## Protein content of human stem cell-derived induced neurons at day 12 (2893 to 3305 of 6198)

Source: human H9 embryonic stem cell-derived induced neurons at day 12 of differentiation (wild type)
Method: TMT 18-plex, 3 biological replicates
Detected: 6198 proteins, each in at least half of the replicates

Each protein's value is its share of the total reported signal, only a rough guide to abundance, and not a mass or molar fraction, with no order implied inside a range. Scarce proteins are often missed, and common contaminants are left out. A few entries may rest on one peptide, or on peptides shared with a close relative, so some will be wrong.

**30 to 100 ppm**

| symbol | accession | description |
| --- | --- | --- |
| AAMP | Q13685 | Angio-associated migratory cell protein |
| AAR2 | Q9Y312 | Protein AAR2 homolog |
| ABCB7 | O75027 | Iron-sulfur clusters transporter ABCB7, mitochondrial |
| ABCD3 | P28288 | ATP-binding cassette sub-family D member 3 |
| ABHD12 | Q8N2K0 | Lysophosphatidylserine lipase ABHD12 |
| ABL2 | P42684 | Tyrosine-protein kinase ABL2 |
| ACAA1 | P09110 | 3-ketoacyl-CoA thiolase, peroxisomal |
| ACTG1 | K7EM38 | K7EM38_HUMAN Actin, cytoplasmic 2, N-terminally processed |
| ADAM17 | P78536 | Disintegrin and metalloproteinase domain-containing protein 17 |
| AKAP8 | O43823 | A-kinase anchor protein 8 |
| AKAP8L | Q9ULX6 | A-kinase anchor protein 8-like |
| ALDH1A1 | P00352 | Aldehyde dehydrogenase 1A1 |
| ALDOC | P09972 | Fructose-bisphosphate aldolase C |
| ANAPC7 | Q9UJX3 | Anaphase-promoting complex subunit 7 |
| AOX1 | Q06278 | Aldehyde oxidase |
| APIP | Q96GX9 | Methylthioribulose-1-phosphate dehydratase |
| ARF6 | P62330 | ADP-ribosylation factor 6 |
| ARFGEF2 | Q9Y6D5 | Brefeldin A-inhibited guanine nucleotide-exchange protein 2 |
| ARHGAP21 | Q5T5U3 | Rho GTPase-activating protein 21 |
| ARHGAP28 | Q9P2N2 | Rho GTPase-activating protein 28 |
| ARHGEF7 | Q14155 | Rho guanine nucleotide exchange factor 7 |
| ARMC8 | Q8IUR7 | Armadillo repeat-containing protein 8 |
| ASAP2 | O43150 | Arf-GAP with SH3 domain, ANK repeat and PH domain-containing protein 2 |
| ASPSCR1 | Q9BZE9 | Tether containing UBX domain for GLUT4 |
| ATE1 | O95260 | Arginyl-tRNA--protein transferase 1 |
| ATF7IP | Q6VMQ6 | Activating transcription factor 7-interacting protein 1 |
| ATP11B | Q9Y2G3 | Phospholipid-transporting ATPase IF |
| ATP1B1 | P05026 | Sodium/potassium-transporting ATPase subunit beta-1 |
| ATP6V1G1 | O75348 | V-type proton ATPase subunit G 1 |
| ATP8A2 | Q9NTI2 | Phospholipid-transporting ATPase IB |
| ATPAF1 | Q5TC12 | ATP synthase mitochondrial F1 complex assembly factor 1 |
| BACC1 | Q8IXM2 | BPTF-associated chromatin complex component 1 |
| BAG5 | Q9UL15 | BAG family molecular chaperone regulator 5 |
| BAZ1A | Q9NRL2 | Bromodomain adjacent to zinc finger domain protein 1A |
| BCKDHB | P21953 | 2-oxoisovalerate dehydrogenase subunit beta, mitochondrial |
| BCS1L | Q9Y276 | Mitochondrial chaperone BCS1 |
| BICD2 | Q8TD16 | Protein bicaudal D homolog 2 |
| BLTP3A | Q6BDS2 | Bridge-like lipid transfer protein family member 3A |
| BLTP3B | A0JNW5 | Bridge-like lipid transfer protein family member 3B |
| BMS1 | Q14692 | Ribosome biogenesis protein BMS1 homolog |
| BRD2 | P25440 | Bromodomain-containing protein 2 |
| BRD3 | Q15059 | Bromodomain-containing protein 3 |
| BRD7 | Q9NPI1 | Bromodomain-containing protein 7 |
| BRIX1 | Q8TDN6 | Ribosome biogenesis protein BRX1 homolog |
| BRWD3 | Q6RI45 | Bromodomain and WD repeat-containing protein 3 |
| CAPN5 | O15484 | Calpain-5 |
| CARM1 | Q86X55 | Histone-arginine methyltransferase CARM1 |
| CARS2 | Q9HA77 | Probable cysteine--tRNA ligase, mitochondrial |
| CBFA2T2 | O43439 | Protein CBFA2T2 |
| CBR1 | P16152 | Carbonyl reductase [NADPH] 1 |
| CBX2 | Q14781 | Chromobox protein homolog 2 |
| CCDC9 | Q9Y3X0 | Coiled-coil domain-containing protein 9 |
| CCS | O14618 | Copper chaperone for superoxide dismutase |
| CDC23 | Q9UJX2 | Cell division cycle protein 23 homolog |
| CDC40 | O60508 | Pre-mRNA-processing factor 17 |
| CDH15 | P55291 | Cadherin-15 |
| CDIPT | O14735 | CDP-diacylglycerol--inositol 3-phosphatidyltransferase |
| CDKN2AIPNL | Q96HQ2 | CDKN2AIP N-terminal-like protein |
| CEP97 | Q8IW35 | Centrosomal protein of 97 kDa |
| CHCHD6 | Q9BRQ6 | MICOS complex subunit MIC25 |
| CHGB | P05060 | Secretogranin-1 |
| CHKA | P35790 | Choline kinase alpha |
| CHTOP | Q9Y3Y2 | Chromatin target of PRMT1 protein |
| CIAO3 | Q9H6Q4 | Cytosolic iron-sulfur assembly component 3 |
| CLCC1 | Q96S66 | Chloride channel CLIC-like protein 1 |
| CLIC1 | O00299 | Chloride intracellular channel protein 1 |
| CMAS | Q8NFW8 | N-acylneuraminate cytidylyltransferase |
| CNN2 | Q99439 | Calponin-2 |
| CNNM2 | Q9H8M5 | Metal transporter CNNM2 |
| CNPY3 | Q9BT09 | Protein canopy homolog 3 |
| CNRIP1 | Q96F85 | CB1 cannabinoid receptor-interacting protein 1 |
| COA7 | Q96BR5 | Cytochrome c oxidase assembly factor 7 |
| COG2 | Q14746 | Conserved oligomeric Golgi complex subunit 2 |
| COPS3 | Q9UNS2 | COP9 signalosome complex subunit 3 |
| COQ5 | Q5HYK3 | 2-methoxy-6-polyprenyl-1,4-benzoquinol methylase, mitochondrial |
| COX5B | P10606 | Cytochrome c oxidase subunit 5B, mitochondrial |
| COX7A2L | O14548 | Cytochrome c oxidase subunit 7A2-like, mitochondrial |
| CPOX | P36551 | Oxygen-dependent coproporphyrinogen-III oxidase, mitochondrial |
| CRABP1 | P29762 | Cellular retinoic acid-binding protein 1 |
| CRADD | P78560 | Death domain-containing protein CRADD |
| CRLF3 | Q8IUI8 | Cytokine receptor-like factor 3 |
| CRTAP | O75718 | Cartilage-associated protein |
| CSNK2A1 | P68400 | Casein kinase II subunit alpha |
| CTNNB1 | P35222 | Catenin beta-1 |
| CXADR | P78310 | Coxsackievirus and adenovirus receptor |
| CYB5R3 | P00387 | NADH-cytochrome b5 reductase 3 |
| CYB5R4 | Q7L1T6 | Cytochrome b5 reductase 4 |
| CYFIP1 | Q7L576 | Cytoplasmic FMR1-interacting protein 1 |
| DCP1A | Q9NPI6 | mRNA-decapping enzyme 1A |
| DCTN6 | O00399 | Dynactin subunit 6 |
| DCTPP1 | Q9H773 | dCTP pyrophosphatase 1 |
| DDX18 | Q9NVP1 | ATP-dependent RNA helicase DDX18 |
| DDX39A | O00148 | ATP-dependent RNA helicase DDX39A |
| DESI2 | Q9BSY9 | Deubiquitinase DESI2 |
| DGCR8 | Q8WYQ5 | Microprocessor complex subunit DGCR8 |
| DGKA | P23743 | Diacylglycerol kinase alpha |
| DHX57 | Q6P158 | Putative ATP-dependent RNA helicase DHX57 |
| DICER1 | Q9UPY3 | Endoribonuclease Dicer |
| DIMT1 | Q9UNQ2 | Dimethyladenosine transferase |
| DMXL1 | Q9Y485 | DmX-like protein 1 |
| DNAJB6 | O75190 | DnaJ homolog subfamily B member 6 |
| DNMBP | Q6XZF7 | Dynamin-binding protein |
| DPM1 | O60762 | Dolichol-phosphate mannosyltransferase subunit 1 |
| DROSHA | Q9NRR4 | Ribonuclease 3 |
| DUS2 | Q9NX74 | tRNA-dihydrouridine(20) synthase [NAD(P)+]-like |
| DYNLRB1 | Q9NP97 | Dynein light chain roadblock-type 1 |
| EBF1 | Q9UH73 | Transcription factor COE1 |
| ECHDC1 | Q9NTX5 | Ethylmalonyl-CoA decarboxylase |
| ECSIT | Q9BQ95 | Evolutionarily conserved signaling intermediate in Toll pathway, mitochondrial |
| EDF1 | O60869 | Endothelial differentiation-related factor 1 |
| EGLN1 | Q9GZT9 | Egl nine homolog 1 |
| EHD3 | Q9NZN3 | EH domain-containing protein 3 |
| ELAC1 | Q9H777 | Zinc phosphodiesterase ELAC protein 1 |
| ELAPOR2 | A8MWY0 | Endosome/lysosome-associated apoptosis and autophagy regulator family member 2 |
| EPB41L4A | Q9HCS5 | Band 4.1-like protein 4A |
| ERCC5 | P28715 | DNA excision repair protein ERCC-5 |
| ETFA | P13804 | Electron transfer flavoprotein subunit alpha, mitochondrial |
| EZH2 | Q15910 | Histone-lysine N-methyltransferase EZH2 |
| FAHD2B | Q6P2I3 | Oxaloacetate tautomerase FAHD2B, mitochondrial |
| FAM131B | Q86XD5 | Protein FAM131B |
| FAM168A | Q92567 | Protein FAM168A |
| FAM177A1 | Q8N128 | Protein FAM177A1 |
| FAM193A | P78312 | Protein FAM193A |
| FAM193B | Q96PV7 | Protein FAM193B |
| FAM98B | Q52LJ0 | Protein FAM98B |
| FARSA | Q9Y285 | Phenylalanine--tRNA ligase alpha subunit |
| FASTKD5 | Q7L8L6 | FAST kinase domain-containing protein 5, mitochondrial |
| FBLN2 | P98095 | Fibulin-2 |
| FDX1 | P10109 | Adrenodoxin, mitochondrial |
| FHIP2A | Q5W0V3 | FHF complex subunit HOOK interacting protein 2A |
| FIBP | O43427 | Acidic fibroblast growth factor intracellular-binding protein |
| FIP1L1 | Q6UN15 | Pre-mRNA 3'-end-processing factor FIP1 |
| FKBP2 | P26885 | Peptidyl-prolyl cis-trans isomerase FKBP2 |
| FLOT2 | Q14254 | Flotillin-2 |
| FLVCR1 | Q9Y5Y0 | Choline/ethanolamine transporter FLVCR1 |
| FPGT | O14772 | Fucose-1-phosphate guanylyltransferase |
| FRMD5 | Q7Z6J6 | FERM domain-containing protein 5 |
| G3BP1 | Q13283 | Ras GTPase-activating protein-binding protein 1 |
| GALNT17 | Q6IS24 | Polypeptide N-acetylgalactosaminyltransferase 17 |
| GAPVD1 | Q14C86 | GTPase-activating protein and VPS9 domain-containing protein 1 |
| GATAD2B | Q8WXI9 | Transcriptional repressor p66-beta |
| GCLM | P48507 | Glutamate--cysteine ligase regulatory subunit |
| GFPT1 | Q06210 | Glutamine--fructose-6-phosphate aminotransferase [isomerizing] 1 |
| GIT1 | Q9Y2X7 | ARF GTPase-activating protein GIT1 |
| GLT8D1 | Q68CQ7 | Glycosyltransferase 8 domain-containing protein 1 |
| GMPPA | Q96IJ6 | Mannose-1-phosphate guanylyltransferase regulatory subunit alpha |
| GNAQ | P50148 | Guanine nucleotide-binding protein G(q) subunit alpha |
| GNB1 | P62873 | Guanine nucleotide-binding protein G(I)/G(S)/G(T) subunit beta-1 |
| GOLM2 | Q6P4E1 | Protein GOLM2 |
| GPAT4 | Q86UL3 | Glycerol-3-phosphate acyltransferase 4 |
| GREB1 | Q4ZG55 | Protein GREB1 |
| GRN | P28799 | Progranulin |
| GSE1 | Q14687 | Genetic suppressor element 1 |
| GTF2E1 | P29083 | General transcription factor IIE subunit 1 |
| GYS1 | P13807 | Glycogen [starch] synthase, muscle |
| HEATR3 | Q7Z4Q2 | HEAT repeat-containing protein 3 |
| HLCS | P50747 | Biotin--protein ligase |
| HMG20A | Q9NP66 | High mobility group protein 20A |
| HPCA | P84074 | Neuron-specific calcium-binding protein hippocalcin |
| HPS3 | Q969F9 | BLOC-2 complex member HPS3 |
| IBA57 | Q5T440 | Iron-sulfur cluster assembly factor IBA57, mitochondrial |
| IDH3A | P50213 | Isocitrate dehydrogenase [NAD] subunit alpha, mitochondrial |
| ILK | Q13418 | Scaffold protein ILK |
| IMP4 | Q96G21 | U3 small nucleolar ribonucleoprotein protein IMP4 |
| INPP1 | P49441 | Inositol polyphosphate 1-phosphatase |
| INSM1 | Q01101 | Insulinoma-associated protein 1 |
| INTS1 | Q8N201 | Integrator complex subunit 1 |
| IPO8 | O15397 | Importin-8 |
| ITPR2 | Q14571 | Inositol 1,4,5-trisphosphate-gated calcium channel ITPR2 |
| JAKMIP2 | Q96AA8 | Janus kinase and microtubule-interacting protein 2 |
| KANSL3 | Q9P2N6 | KAT8 regulatory NSL complex subunit 3 |
| KARS1 | Q15046 | Lysine--tRNA ligase |
| KAT5 | Q92993 | Histone acetyltransferase KAT5 |
| KCTD12 | Q96CX2 | BTB/POZ domain-containing protein KCTD12 |
| KDM1B | Q8NB78 | Lysine-specific histone demethylase 2 |
| KDM4A | O75164 | Lysine-specific demethylase 4A |
| KDM6B | O15054 | Lysine-specific demethylase 6B |
| KIF15 | Q9NS87 | Kinesin-like protein KIF15 |
| KIF4A | O95239 | Chromosome-associated kinesin KIF4A |
| KIFBP | Q96EK5 | KIF-binding protein |
| KLC2 | Q9H0B6 | Kinesin light chain 2 |
| LANCL2 | Q9NS86 | LanC-like protein 2 |
| LIN7C | Q9NUP9 | Protein lin-7 homolog C |
| LMNA | P02545 | Prelamin-A/C |
| LMOD1 | P29536 | Leiomodin-1 |
| LRIF1 | Q5T3J3 | Ligand-dependent nuclear receptor-interacting factor 1 |
| LSM6 | P62312 | U6 snRNA-associated Sm-like protein LSm6 |
| LYRM2 | Q9NU23 | LYR motif-containing protein 2 |
| MAEA | Q7L5Y9 | E3 ubiquitin-protein transferase MAEA |
| MAN2A1 | Q16706 | Alpha-mannosidase 2 |
| MAN2B1 | O00754 | Lysosomal alpha-mannosidase |
| MAP1S | Q66K74 | Microtubule-associated protein 1S |
| MAP2K3 | P46734 | Dual specificity mitogen-activated protein kinase kinase 3 |
| MAPK9 | P45984 | Mitogen-activated protein kinase 9 |
| MAPRE3 | Q9UPY8 | Microtubule-associated protein RP/EB family member 3 |
| MAST1 | Q9Y2H9 | Microtubule-associated serine/threonine-protein kinase 1 |
| MAVS | Q7Z434 | Mitochondrial antiviral-signaling protein |
| MBD3 | O95983 | Methyl-CpG-binding domain protein 3 |
| MBLAC2 | Q68D91 | Acyl-coenzyme A thioesterase MBLAC2 |
| MEAK7 | Q6P9B6 | MTOR-associated protein MEAK7 |
| MED13L | Q71F56 | Mediator of RNA polymerase II transcription subunit 13-like |
| MED16 | Q9Y2X0 | Mediator of RNA polymerase II transcription subunit 16 |
| Mgu | P10746 | Uroporphyrinogen-III synthase |
| MIA2 | Q96PC5 | Melanoma inhibitory activity protein 2 |
| MIPEP | Q99797 | Mitochondrial intermediate peptidase |
| MMGT1 | Q8N4V1 | ER membrane protein complex subunit 5 |
| MON1B | Q7L1V2 | Vacuolar fusion protein MON1 homolog B |
| MPDZ | O75970 | Multiple PDZ domain protein |
| MPPED2 | Q15777 | Metallophosphoesterase MPPED2 |
| MRC2 | Q9UBG0 | C-type mannose receptor 2 |
| MSANTD2 | Q6P1R3 | Myb/SANT-like DNA-binding domain-containing protein 2 |
| MSL1 | Q68DK7 | Male-specific lethal 1 homolog |
| MTCH2 | Q9Y6C9 | Mitochondrial carrier homolog 2 |
| MYL12B | O14950 | Myosin regulatory light chain 12B |
| NAP1L4 | Q99733 | Nucleosome assembly protein 1-like 4 |
| NCAM2 | O15394 | Neural cell adhesion molecule 2 |
| NDUFA12 | Q9UI09 | NADH dehydrogenase [ubiquinone] 1 alpha subcomplex subunit 12 |
| NDUFA13 | Q9P0J0 | NADH dehydrogenase [ubiquinone] 1 alpha subcomplex subunit 13 |
| NDUFB11 | Q9NX14 | NADH dehydrogenase [ubiquinone] 1 beta subcomplex subunit 11, mitochondrial |
| NDUFS7 | O75251 | NADH dehydrogenase [ubiquinone] iron-sulfur protein 7, mitochondrial |
| NDUFV1 | P49821 | NADH dehydrogenase [ubiquinone] flavoprotein 1, mitochondrial |
| NEUROG2 | Q9H2A3 | Neurogenin-2 |
| NIPSNAP3A | Q9UFN0 | Protein NipSnap homolog 3A |
| NMT1 | P30419 | Glycylpeptide N-tetradecanoyltransferase 1 |
| NOC4L | Q9BVI4 | Nucleolar complex protein 4 homolog |
| NOP2 | P46087 | 28S rRNA (cytosine(4447)-C(5))-methyltransferase |
| NOP56 | O00567 | Nucleolar protein 56 |
| NRBP1 | Q9UHY1 | Nuclear receptor-binding protein |
| NRF1 | Q16656 | Nuclear respiratory factor 1 |
| NUBP2 | Q9Y5Y2 | Cytosolic Fe-S cluster assembly factor NUBP2 |
| NUDCD2 | Q8WVJ2 | NudC domain-containing protein 2 |
| NUDT16L1 | Q9BRJ7 | Tudor-interacting repair regulator protein |
| NUP160 | Q12769 | Nuclear pore complex protein Nup160 |
| NUP210 | Q8TEM1 | Nuclear pore membrane glycoprotein 210 |
| ONECUT1 | Q9UBC0 | Hepatocyte nuclear factor 6 |
| OS9 | Q13438 | Protein OS-9 |
| OSBPL3 | Q9H4L5 | Oxysterol-binding protein-related protein 3 |
| PAAF1 | Q9BRP4 | Proteasomal ATPase-associated factor 1 |
| PALLD | Q8WX93 | Palladin |
| PALM3 | A6NDB9 | Paralemmin-3 |
| PAPOLG | Q9BWT3 | Poly(A) polymerase gamma |
| PARVA | Q9NVD7 | Alpha-parvin |
| PAXIP1 | Q6ZW49 | PAX-interacting protein 1 |
| PBK | Q96KB5 | Lymphokine-activated killer T-cell-originated protein kinase |
| PCDHGB1 | Q9Y5G3 | Protocadherin gamma-B1 |
| PCF11 | O94913 | Pre-mRNA cleavage complex 2 protein Pcf11 |
| PCM1 | Q15154 | Pericentriolar material 1 protein |
| PCNT | O95613 | Pericentrin |
| PCYT2 | Q99447 | Ethanolamine-phosphate cytidylyltransferase |
| PDXK | O00764 | Pyridoxal kinase |
| PDZD2 | O15018 | PDZ domain-containing protein 2 |
| PEX1 | O43933 | Peroxisomal ATPase PEX1 |
| PEX14 | O75381 | Peroxisomal membrane protein PEX14 |
| PGGT1B | P53609 | Geranylgeranyl transferase type-1 subunit beta |
| PHF10 | Q8WUB8 | PHD finger protein 10 |
| PHF21A | Q96BD5 | PHD finger protein 21A |
| PHF23 | Q9BUL5 | PHD finger protein 23 |
| PHYHIPL | Q96FC7 | Phytanoyl-CoA hydroxylase-interacting protein-like |
| PIN1 | Q13526 | Peptidyl-prolyl cis-trans isomerase NIMA-interacting 1 |
| PIN4 | Q9Y237 | Peptidyl-prolyl cis-trans isomerase NIMA-interacting 4 |
| PITPNC1 | Q9UKF7 | Cytoplasmic phosphatidylinositol transfer protein 1 |
| PKNOX2 | Q96KN3 | Homeobox protein PKNOX2 |
| PLCL2 | Q9UPR0 | Inactive phospholipase C-like protein 2 |
| PMS1 | P54277 | PMS1 protein homolog 1 |
| POGZ | Q7Z3K3 | Pogo transposable element with ZNF domain |
| POLD1 | P28340 | DNA polymerase delta catalytic subunit |
| POLR2D | O15514 | DNA-directed RNA polymerase II subunit RPB4 |
| POLR3B | Q9NW08 | DNA-directed RNA polymerase III subunit RPC2 |
| POP1 | Q99575 | Ribonucleases P/MRP protein subunit POP1 |
| PPIL2 | Q13356 | RING-type E3 ubiquitin-protein ligase PPIL2 |
| PPIP5K2 | O43314 | Inositol hexakisphosphate and diphosphoinositol-pentakisphosphate kinase 2 |
| PPM1F | P49593 | Protein phosphatase 1F |
| PPP1R21 | Q6ZMI0 | Protein phosphatase 1 regulatory subunit 21 |
| PPP2R1B | P30154 | Serine/threonine-protein phosphatase 2A 65 kDa regulatory subunit A beta isoform |
| PPP2R5C | Q13362 | Serine/threonine-protein phosphatase 2A 56 kDa regulatory subunit gamma isoform |
| PPP4R1 | Q8TF05 | Serine/threonine-protein phosphatase 4 regulatory subunit 1 |
| PRKAR2B | P31323 | cAMP-dependent protein kinase type II-beta regulatory subunit |
| PRPS2 | P11908 | Ribose-phosphate pyrophosphokinase 2 |
| PSMB5 | P28074 | Proteasome subunit beta type-5 |
| PSMB6 | P28072 | Proteasome subunit beta type-6 |
| PSPH | P78330 | Phosphoserine phosphatase |
| PTGR1 | Q14914 | Prostaglandin reductase 1 |
| PTPN2 | P17706 | Tyrosine-protein phosphatase non-receptor type 2 |
| PTPRD | P23468 | Receptor-type tyrosine-protein phosphatase delta |
| PUS1 | Q9Y606 | Pseudouridylate synthase 1 homolog |
| QSOX2 | Q6ZRP7 | Sulfhydryl oxidase 2 |
| RAB3A | P20336 | Ras-related protein Rab-3A |
| RAB6B | Q9NRW1 | Ras-related protein Rab-6B |
| RAB9B | Q9NP90 | Ras-related protein Rab-9B |
| RABEP2 | Q9H5N1 | Rab GTPase-binding effector protein 2 |
| RABEPK | Q7Z6M1 | Rab9 effector protein with kelch motifs |
| RABL2B | Q9UNT1 | Rab-like protein 2B |
| RALB | P11234 | Ras-related protein Ral-B |
| RALGAPB | Q86X10 | Ral GTPase-activating protein subunit beta |
| RBCK1 | Q9BYM8 | RanBP-type and C3HC4-type zinc finger-containing protein 1 |
| RBIS | Q8N0T1 | Ribosomal biogenesis factor |
| RBM45 | Q8IUH3 | RNA-binding protein 45 |
| RBM7 | J3KPD3 | J3KPD3_HUMAN RNA binding motif protein 7, isoform CRA_c |
| RC3H2 | Q9HBD1 | Roquin-2 |
| REPS2 | Q8NFH8 | RalBP1-associated Eps domain-containing protein 2 |
| REXO1 | Q8N1G1 | RNA exonuclease 1 homolog |
| RHOT1 | Q8IXI2 | Mitochondrial Rho GTPase 1 |
| RNF123 | Q5XPI4 | E3 ubiquitin-protein ligase RNF123 |
| RNF220 | Q5VTB9 | E3 ubiquitin-protein ligase RNF220 |
| RNF41 | Q9H4P4 | E3 ubiquitin-protein ligase NRDP1 |
| RNGTT | O60942 | mRNA-capping enzyme |
| RPA2 | P15927 | Replication protein A 32 kDa subunit |
| RPL32 | P62910 | Large ribosomal subunit protein eL32 |
| RPL36 | Q9Y3U8 | Large ribosomal subunit protein eL36 |
| RPS21 | P63220 | Small ribosomal subunit protein eS21 |
| RSL1D1 | O76021 | Ribosomal L1 domain-containing protein 1 |
| RUFY2 | Q8WXA3 | RUN and FYVE domain-containing protein 2 |
| SAR1B | Q9Y6B6 | Small COPII coat GTPase SAR1B |
| SBF2 | Q86WG5 | Myotubularin-related protein 13 |
| SC5D | O75845 | Lathosterol oxidase |
| SCAI | Q8N9R8 | Protein SCAI |
| SCAMP5 | Q8TAC9 | Secretory carrier-associated membrane protein 5 |
| SCRN3 | Q0VDG4 | Secernin-3 |
| SDF2 | Q99470 | Stromal cell-derived factor 2 |
| SDK2 | Q58EX2 | Protein sidekick-2 |
| SDSL | Q96GA7 | Serine dehydratase-like |
| SECISBP2 | Q96T21 | Selenocysteine insertion sequence-binding protein 2 |
| SEMA4C | Q9C0C4 | Semaphorin-4C |
| SET | Q01105 | Protein SET |
| SGF29 | Q96ES7 | SAGA-associated factor 29 |
| SHC1 | P29353 | SHC-transforming protein 1 |
| SIN3B | O75182 | Paired amphipathic helix protein Sin3b |
| SLC16A7 | O60669 | Monocarboxylate transporter 2 |
| SLC1A4 | P43007 | Neutral amino acid transporter A |
| SLC22A23 | A1A5C7 | Solute carrier family 22 member 23 |
| SLC27A4 | Q6P1M0 | Long-chain fatty acid transport protein 4 |
| SLC8A2 | Q9UPR5 | Sodium/calcium exchanger 2 |
| SMARCAL1 | Q9NZC9 | SWI/SNF-related matrix-associated actin-dependent regulator of chromatin subfamily A-like protein 1 |
| SMC6 | Q96SB8 | Structural maintenance of chromosomes protein 6 |
| SMG6 | Q86US8 | Telomerase-binding protein EST1A |
| SMS | P52788 | Spermine synthase |
| SNRPD1 | P62314 | Small nuclear ribonucleoprotein Sm D1 |
| SNRPE | P62304 | Small nuclear ribonucleoprotein E |
| SNX15 | Q9NRS6 | Sorting nexin-15 |
| SNX18 | Q96RF0 | Sorting nexin-18 |
| SNX19 | Q92543 | Sorting nexin-19 |
| SOD1 | P00441 | Superoxide dismutase [Cu-Zn] |
| SRGAP1 | Q7Z6B7 | SLIT-ROBO Rho GTPase-activating protein 1 |
| SRSF12 | Q8WXF0 | Serine/arginine-rich splicing factor 12 |
| SRSF2 | Q01130 | Serine/arginine-rich splicing factor 2 |
| STK38 | Q15208 | Serine/threonine-protein kinase 38 |
| STK4 | Q13043 | Serine/threonine-protein kinase 4 |
| STRIP1 | Q5VSL9 | Striatin-interacting protein 1 |
| STRN | O43815 | Striatin |
| STRN3 | Q13033 | Striatin-3 |
| STX12 | Q86Y82 | Syntaxin-12 |
| STX5 | Q13190 | Syntaxin-5 |
| SUGP1 | Q8IWZ8 | SURP and G-patch domain-containing protein 1 |
| SURF6 | O75683 | Surfeit locus protein 6 |
| TADA2B | Q86TJ2 | Transcriptional adapter 2-beta |
| TAF1C | Q15572 | TATA box-binding protein-associated factor RNA polymerase I subunit C |
| TAF7 | Q15545 | Transcription initiation factor TFIID subunit 7 |
| TARBP2 | Q15633 | RISC-loading complex subunit TARBP2 |
| TAX1BP1 | Q86VP1 | Tax1-binding protein 1 |
| TBCC | Q15814 | Tubulin-specific chaperone C |
| TBPL1 | P62380 | TATA box-binding protein-like 1 |
| THOC7 | Q6I9Y2 | THO complex subunit 7 |
| THSD7B | Q9C0I4 | Thrombospondin type-1 domain-containing protein 7B |
| TJP2 | Q9UDY2 | Tight junction protein 2 |
| TMCC1 | O94876 | Transmembrane and coiled-coil domains protein 1 |
| TMEM11 | P17152 | Transmembrane protein 11, mitochondrial |
| TMEM120B | A0PK00 | Transmembrane protein 120B |
| TNFAIP8 | O95379 | Tumor necrosis factor alpha-induced protein 8 |
| TOMM5 | Q8N4H5 | Mitochondrial import receptor subunit TOM5 homolog |
| TPX2 | Q9ULW0 | Targeting protein for Xklp2 |
| TRIM21 | P19474 | E3 ubiquitin-protein ligase TRIM21 |
| TRIP13 | Q15645 | Pachytene checkpoint protein 2 homolog |
| TRMT1 | Q9NXH9 | tRNA (guanine(26)-N(2))-dimethyltransferase |
| TRMT11 | Q7Z4G4 | tRNA (guanine(10)-N(2))-methyltransferase TRMT11 |
| TRNT1 | Q96Q11 | CCA tRNA nucleotidyltransferase 1, mitochondrial |
| TTYH3 | Q9C0H2 | Protein tweety homolog 3 |
| TUBGCP3 | Q96CW5 | Gamma-tubulin complex component 3 |
| TUT4 | Q5TAX3 | Terminal uridylyltransferase 4 |
| TXNDC12 | O95881 | Thioredoxin domain-containing protein 12 |
| UBA3 | Q8TBC4 | NEDD8-activating enzyme E1 catalytic subunit |
| UBASH3B | Q8TF42 | Ubiquitin-associated and SH3 domain-containing protein B |
| UBE2Z | Q9H832 | Ubiquitin-conjugating enzyme E2 Z |
| UBE3C | Q15386 | Ubiquitin-protein ligase E3C |
| UBE4A | Q14139 | Ubiquitin conjugation factor E4 A |
| UBE4B | O95155 | Ubiquitin conjugation factor E4 B |
| UBLCP1 | Q8WVY7 | Ubiquitin-like domain-containing CTD phosphatase 1 |
| UBQLN1 | Q9UMX0 | Ubiquilin-1 |
| UBR2 | Q8IWV8 | E3 ubiquitin-protein ligase UBR2 |
| UFD1 | Q92890 | Ubiquitin recognition factor in ER-associated degradation protein 1 |
| UQCRB | P14927 | Cytochrome b-c1 complex subunit 7 |
| URB1 | O60287 | Nucleolar pre-ribosomal-associated protein 1 |
| USP19 | O94966 | Ubiquitin carboxyl-terminal hydrolase 19 |
| VIPAS39 | Q9H9C1 | Spermatogenesis-defective protein 39 homolog |
| VPS18 | Q9P253 | Vacuolar protein sorting-associated protein 18 homolog |
| VPS26B | Q4G0F5 | Vacuolar protein sorting-associated protein 26B |
| VPS33B | Q9H267 | Vacuolar protein sorting-associated protein 33B |
| VPS51 | Q9UID3 | Vacuolar protein sorting-associated protein 51 homolog |
| WDCP | Q9H6R7 | WD repeat and coiled-coil-containing protein |
| WDR41 | Q9HAD4 | WD repeat-containing protein 41 |
| WDTC1 | Q8N5D0 | WD and tetratricopeptide repeats protein 1 |
| XRN1 | Q8IZH2 | 5'-3' exoribonuclease 1 |
| YEATS2 | Q9ULM3 | YEATS domain-containing protein 2 |
| YEATS4 | O95619 | YEATS domain-containing protein 4 |
| YOD1 | Q5VVQ6 | Ubiquitin thioesterase OTU1 |
| YY1 | P25490 | Transcriptional repressor protein YY1 |
| ZEB1 | P37275 | Zinc finger E-box-binding homeobox 1 |
| ZFYVE9 | O95405 | Zinc finger FYVE domain-containing protein 9 |
| ZKSCAN1 | P17029 | Zinc finger protein with KRAB and SCAN domains 1 |
| ZMIZ1 | Q9ULJ6 | Zinc finger MIZ domain-containing protein 1 |
| ZNF423 | Q2M1K9 | Zinc finger protein 423 |
| ZNF622 | Q969S3 | Cytoplasmic 60S subunit biogenesis factor ZNF622 |
| ZNF629 | Q9UEG4 | Zinc finger protein 629 |
| ZNF740 | Q8NDX6 | Zinc finger protein 740 |